== SM 38:3;O3 ==

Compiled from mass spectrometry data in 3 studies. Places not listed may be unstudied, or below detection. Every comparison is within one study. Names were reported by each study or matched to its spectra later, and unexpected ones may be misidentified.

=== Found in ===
blood plasma (Mus musculus) — 1 study
lung (Mus musculus) — 1 study
bone marrow-derived macrophages (Mus musculus) — 1 study

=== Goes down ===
bone marrow-derived macrophages from mice; LPS plus IFNγ vs untreated: 2.7-fold (n=4)